# AHCYL1, Adenosylhomocysteinase like 1, Sus scrofa

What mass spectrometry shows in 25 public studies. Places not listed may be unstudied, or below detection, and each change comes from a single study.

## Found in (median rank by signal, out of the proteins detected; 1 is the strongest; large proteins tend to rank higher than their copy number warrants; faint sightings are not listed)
peripheral blood mononuclear cells | rank 81 of 2800 (1 study)
cerebral cortex | rank 300 of 4600 (1 study)
pancreatic ductal organoids | rank 470 of 8300 (1 study)
caudate nucleus | rank 400 of 5100 (1 study)
pancreas | rank 590 of 6500 (2 studies, 530 to 640)
artery | rank 370 of 2100 (1 study)
endometrium | rank 720 of 5100 (1 study)
proximal colon | rank 650 of 3500 (1 study)
breast | rank 650 of 2200 (1 study)
duodenum | rank 850 of 3500 (1 study)
distal colon | rank 820 of 3200 (1 study)
skeletal muscle | rank 1100 of 3000 (1 study)
granulosa cells | rank 1300 of 3700 (2 studies, 610 to 2000)
lung lower lobe | rank 1200 of 3200 (1 study)
longissimus dorsi muscle | rank 1600 of 5100 (1 study)
lung upper lobe | rank 1300 of 2900 (1 study)
jejunum | rank 870 of 1300 (1 study)
airway leukocytes | rank 1200 of 2400 (1 study)
jejunum | rank 1500 of 3500 (1 study)
lung | rank 1700 of 4200 (2 studies, 1000 to 2300)
cecum | rank 1700 of 3500 (1 study)
anterior pituitary cells | rank 2500 of 6400 (1 study)
ileum | rank 1800 of 3300 (1 study)
kidney | rank 2000 of 3300 (1 study)
stomach pylorus | rank 1900 of 3000 (1 study)
left ventricle | rank 2500 of 5000 (1 study)
right ventricle | rank 2700 of 5000 (1 study)
right atrium | rank 2800 of 5200 (1 study)
left atrium | rank 3000 of 5200 (1 study)
lung | rank 2900 of 4600 (1 study)
liver | rank 3400 of 5600 (1 study)

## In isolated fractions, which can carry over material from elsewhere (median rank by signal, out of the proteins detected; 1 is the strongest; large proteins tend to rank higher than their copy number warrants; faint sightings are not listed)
breast, decellularized extracellular matrix | rank 97 of 1300 (1 study)
seminal plasma, extracellular vesicles | rank 210 of 1700 (3 studies, 190 to 230)
artery, decellularized extracellular matrix | rank 420 of 2400 (1 study)
gastric parietal cells, stimulation-associated vesicles | rank 590 of 2400 (1 study)